Guf1 Translation factor Guf1, mitochondrial in Mus musculus

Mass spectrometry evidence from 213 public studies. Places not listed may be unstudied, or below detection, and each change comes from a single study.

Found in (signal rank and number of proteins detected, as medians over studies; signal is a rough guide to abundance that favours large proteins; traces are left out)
• late 1-cell embryo: rank 210 of 5200 (2 studies, 160 to 260)
• cardiac outflow tract: rank 240 of 6200 (1 study)
• late 2-cell embryo: rank 250 of 5200 (2 studies, 160 to 340)
• MII oocytes: rank 270 of 5200 (2 studies, 120 to 410)
• MIN6 cells: rank 780 of 8300 (1 study)
• oocytes: rank 830 of 4700 (2 studies, 710 to 950)
• cardiomyocytes: rank 810 of 3900 (2 studies, 750 to 870)
• heart left ventricle: rank 1400 of 4600 (4 studies, 1200 to 1900)
• diaphragm: rank 1900 of 6100 (1 study)
• B16-F10 cells: rank 2100 of 7400 (1 study)
• left ventricle: rank 1800 of 4900 (4 studies, 1500 to 1900)
• right ventricle: rank 1900 of 4900 (3 studies, 1600 to 2000)
• colon epithelium (Mus musculus with Citrobacter rodentium): rank 2200 of 6300 (1 study)
• heart: rank 1900 of 4500 (20 studies, middle half 1400 to 2400)
• left atrium: rank 2200 of 5300 (2 studies, 1900 to 2600)
• Th17 cells: rank 2400 of 6000 (1 study)
• brown adipose tissue: rank 2100 of 4700 (8 studies, middle half 1800 to 2200)
• B16 cells: rank 2300 of 5600 (1 study)
• IMG microglial cells: rank 2800 of 7700 (2 studies, 2200 to 3300)
• gastrocnemius muscle: rank 2100 of 4700 (2 studies, 1400 to 2900)
• fetal liver HSPCs: rank 1900 of 3800 (1 study)
• intestinal epithelial cells: rank 2800 of 7300 (1 study)
• right atrium: rank 2500 of 5500 (2 studies, 2200 to 2800)
• immortalized bone marrow-derived macrophages: rank 2400 of 4900 (3 studies, 2200 to 3700)
• N9 microglia: rank 2800 of 6300 (1 study)
• adipose tissue: rank 3000 of 6500 (1 study)
• skeletal muscle: rank 2700 of 5200 (4 studies, 2100 to 3900)
• colon epithelial cells: rank 3200 of 6800 (3 studies, 2300 to 3700)
• embryonic stem cells: rank 3200 of 7000 (6 studies, 1900 to 5300)
• hematopoietic progenitor cells: rank 3200 of 6600 (1 study)
• glomerulus: rank 3100 of 6200 (2 studies, 2300 to 3900)
• intestinal crypts: rank 2600 of 4100 (1 study)
• kidney tubules: rank 3200 of 6100 (2 studies, 2700 to 3600)
• muscle-tendon junction: rank 2400 of 3400 (1 study)
• gastric epithelial cells: rank 2700 of 4400 (1 study)
• hepatocytes: rank 3500 of 7100 (2 studies, 3000 to 3900)
• thymus: rank 3700 of 7900 (2 studies, 3200 to 4200)
• kidney: rank 3200 of 6000 (13 studies, middle half 2900 to 3400)
• testis: rank 3600 of 7200 (1 study)
• soleus muscle: rank 3000 of 4900 (4 studies, 2100 to 3200)
• liver: rank 3400 of 6400 (30 studies, middle half 3100 to 3900)
• cerebellum: rank 3500 of 6600 (3 studies, 3100 to 4200)
• T-cell blasts: rank 2800 of 4100 (1 study)
• epididymal white adipose tissue: rank 3000 of 4800 (1 study)
• cancer-associated fibroblasts: rank 3300 of 5500 (1 study)
• BV-2 cells: rank 3800 of 7100 (2 studies, 3700 to 3900)
• CD8+ T cells: rank 3700 of 6900 (7 studies, 1800 to 5500)
• spinal cord stem cell cultures: rank 3200 of 4900 (1 study)
• Hoxb8 progenitor cells: rank 3100 of 4800 (1 study)
• brain: rank 3800 of 7100 (12 studies, middle half 3400 to 4500)
• spermatogonia: rank 3900 of 7300 (1 study)
• preosteoclasts: rank 3400 of 5600 (1 study)
• LM3 cells: rank 3500 of 5800 (1 study)
• visceral adipose tissue: rank 4400 of 8700 (1 study)
• striatum: rank 4200 of 7800 (3 studies, 3100 to 4500)
• T cells: rank 3900 of 6800 (2 studies, 3800 to 4100)
• ML-1 cells: rank 4000 of 7000 (1 study)
• microglia: rank 4100 of 7400 (1 study)
• B cells: rank 4000 of 7000 (2 studies, 3500 to 4500)
• hepatoma cells: rank 4500 of 8600 (1 study)
• lymph node T cells: rank 4000 of 7000 (1 study)
• primary myoblasts: rank 3700 of 6000 (1 study)
• subcutaneous adipose tissue: rank 4500 of 8700 (1 study)
• spermatocytes: rank 4100 of 7000 (1 study)
• pluripotent stem cells: rank 4100 of 7000 (1 study)
• splenic red pulp macrophages: rank 4000 of 6400 (1 study)
• cerebral cortex: rank 4100 of 6800 (3 studies, 3900 to 4500)
• embryonic fibroblasts: rank 4300 of 7300 (8 studies, middle half 3500 to 4600)
• RAW264.7 cells: rank 3800 of 5500 (2 studies, 3400 to 4200)
• bone marrow-derived macrophages: rank 4600 of 8000 (2 studies, 4200 to 4900)
• thalamus: rank 4800 of 8800 (1 study)
• spinal cord macrophages: rank 4700 of 8400 (1 study)
• peritoneal macrophages: rank 4200 of 6800 (1 study)
• blood progenitor cells: rank 4700 of 8300 (1 study)
• pancreatic islets: rank 4300 of 7200 (2 studies, 3300 to 5400)
• Th2 cells: rank 4400 of 7200 (1 study)
• cortex: rank 4200 of 6700 (1 study)
• fibroblasts: rank 4700 of 7900 (1 study)
• astrocytes: rank 4400 of 6800 (2 studies, 3800 to 5000)
• cultured microglia: rank 4500 of 7000 (1 study)
• retina: rank 4600 of 7300 (1 study)
• spleen: rank 4900 of 8500 (4 studies, 3500 to 5200)
• lung: rank 4900 of 8400 (3 studies, 4000 to 5300)
• stomach: rank 4700 of 7700 (3 studies, 3700 to 5300)
• hippocampus: rank 4600 of 7100 (4 studies, 4100 to 5000)
• bone marrow: rank 4400 of 6200 (1 study)
• colon: rank 5200 of 8800 (3 studies, 5200 to 5400)
• glomeruli: rank 5700 of 9700 (1 study)
• CD4+ T cells: rank 5000 of 7400 (2 studies, 4700 to 5300)
• ovary: rank 5200 of 7900 (1 study)
• forebrain: rank 5100 of 7600 (1 study)
• thoracic aorta: rank 5300 of 7900 (1 study)
• gonadal white adipocytes: rank 5200 of 7600 (1 study)
• pancreas: rank 5500 of 7900 (1 study)
• kidney glomerulus: rank 6000 of 8800 (1 study)

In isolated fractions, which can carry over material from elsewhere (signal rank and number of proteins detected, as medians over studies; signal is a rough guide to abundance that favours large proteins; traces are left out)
• heart, mitochondria: rank 590 of 3000 (1 study)
• brain and spinal cord, myelin: rank 920 of 4400 (1 study)
• heart, membranes: rank 1000 of 4900 (1 study)
• heart, decellularized extracellular matrix: rank 770 of 2600 (1 study)
• brown adipose tissue, mitochondria: rank 1000 of 4300 (1 study)
• heart left ventricle, soluble fraction: rank 1200 of 5500 (1 study)

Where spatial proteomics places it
• mitochondrion: cortical neurons, E14TG2a cells

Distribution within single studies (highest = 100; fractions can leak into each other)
• 4-cell embryo 100, morula 94, late 1-cell embryo 55, late 2-cell embryo 49, down to blastocyst 13
• BV-2 cells 100, cultured microglia 18, microglia 12
• fractions of neural stem cells: nucleus 100, whole 39, cytosol 10
• fractions of 4T1 cells: blebbisomes 100, motile vesicles 55, 2800 g pellet 40, large extracellular vesicles 25, down to small extracellular vesicles 19

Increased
• anti-IgM + anti-CD40 (40 h) vs naive [B cells purified from lymph nodes of adult C57BL/6 mice]: 1.6× (n=3)
• anti-IgM + anti-CD40 + IL-4 (40 h) vs naive [B cells purified from lymph nodes of adult C57BL/6 mice]: 1.7× (n=3)
• anti-IgM + IL-4 (40 h) vs naive [B cells purified from lymph nodes of adult C57BL/6 mice]: 1.9× (n=3)
• voluntary wheel running vs sedentary, male mice at ZT4 [biceps femoris muscle of young mice]: 1.6× (n=3)
• PD184352 (2 uM) vs no inhibitor, both GP33-stimulated for 24 h [CD8 T cells sorted from lymph nodes of P14 TCR-transgenic mice after in vitro peptide stimulation]: 1.6× (n=3)
• COX10 knockout vs wild type [gastrocnemius muscle of adult male mice]: 3.4× (n=3)
• 4 weeks vs 1 week of age [kidney of C57BL/6J mice]: 2× (n=10)
• late 1-cell embryo vs MII oocyte [mouse oocytes and preimplantation embryos]: 2.6× (n=3)
• postnatal day 10 vs day 5 [oocytes isolated from mouse ovaries]: 1.8× (n=6)
• postnatal day 15 vs day 10 [oocytes isolated from mouse ovaries]: 2.8× (n=6)
• beta-cell Vps41 knockout vs floxed control [pancreatic islets of female mice]: 2.2× (n=3)
• cold (5 °C) vs thermoneutral (30 °C), 3 weeks [subcutaneous white adipose tissue of male C57BL/6J mice]: 3.3× (n=5)

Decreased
• MYCi361 vs untreated, both activated [primary B cells from mouse lymph nodes]: 3.3× (n=3)
• LPS and IL-4 (24 h) vs naive [CD19+ B cells sorted from lymph nodes of adult C57BL/6 mice]: 1.5× (n=3)
• wild-type C. rodentium-attached cells (6 dpi) vs uninfected [EpCAM+ colonic epithelial cells sorted from distal colon of C57BL/6 mice]: 1.5× (n=3)
• CRM12 C. rodentium-attached cells (6 dpi) vs uninfected [EpCAM+ colonic epithelial cells sorted from distal colon of C57BL/6 mice]: 1.4× (n=3)
• Usp30 knockout vs wild type, both restimulated with anti-CD3 for 4.5 h [in vitro activated cytotoxic T lymphocytes from mouse, maintained in IL-2]: quantified only in WT TCR 4.5 h (n=4)
• heterozygous Chchd10 mutant knock-in vs wild type [heart tissue of mice]: 1.6× (n=4)
• AAV wild-type Rbm20 vs PBS, in wild-type mice [hearts of mice]: 1.3× (n=4)
• Rbm20-R636Q homozygous (DCM) vs wild type, both given PBS [hearts of mice]: 1.4× (n=4)
• Rbm20 P635L knock-in vs wild type [NP-40 soluble fraction of left ventricles of 14-17 week old mice]: 1.3× (n=6)
• transfected Kdo2-lipid A (1 ng/mL, 24 h) vs untreated [immortalized bone-marrow-derived macrophages from mice]: 7× (n=3)
• LPS (6 h) vs untreated, in MARCKS knockout cells [immortalized mouse macrophages with CRISPR MARCKS knockout]: 3.1× (n=3)
• LPS (24 h) vs untreated, in MARCKS knockout cells [immortalized mouse macrophages with CRISPR MARCKS knockout]: 5.9× (n=3)
• late 1-cell embryos vs MII oocytes [late 1-cell embryos of B6D2F1 mice vs metaphase II oocytes of B6D2F1 mice]: 2.2× (n=2)
• Neisseria OMVs (50 µg/mL, 24 h) vs PBS [mouse macrophages in culture]: 1.5× (n=3)
• Ndufs4 knockout vs non-targeting control [allograft tumors of mouse melanoma cells grown in C57BL/6 mice]: 1.5× (n=4)
• 4F mini-oocytes (day 21) vs in vivo fully grown oocytes [oocyte-like cells (mini-oocytes) induced in culture from mouse embryonic stem cells vs fully grown oocytes collected from ovaries of mice]: 1.8× (n=3)
• early diplotene vs late pachytene spermatocytes [sorted male germ cells from mouse testis]: 1.8× (n=3)
• 4 weeks vs 1 week of age [spleen of C57BL/6J mice]: 1.5× (n=10)

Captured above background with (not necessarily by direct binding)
• anti-Menin pull-down vs control IgG pull-down [cerebral cortex of E18.5 mouse embryos]: quantified only in Menin IP (n=2)
• SSBP1 antibody vs PABPC1 antibody [antibody-guided proximity-labeling pull-downs from mouse RAW264.7 macrophage cells]: 3× (n=3)

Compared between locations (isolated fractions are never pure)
• MoVes vs small EVs [extracellular vesicles from mouse 4T1 breast cancer cells]: 2.6× higher (n=3)
• MoVes vs large EVs [extracellular vesicles from mouse 4T1 breast cancer cells]: 1.6× higher (n=3)
• kidney vs brain [Mus musculus]: 1.5× higher (n=2)
• kidney vs brain [Mus musculus]: 1.4× higher (n=2)
• left atrium vs left ventricle [heart tissue of mice]: 1.6× lower (n=3)
• lung vs liver, ZT10 [Mus musculus nuclear extract]: 3.6× lower (n=3)
• nucleus vs whole cell input [mouse neural stem cells]: 2.1× higher (n=4)
• nucleus vs cytosol [mouse neural stem cells]: 9× higher (n=4)
• right atrium vs right ventricle [heart tissue of mice]: 1.9× lower (n=3)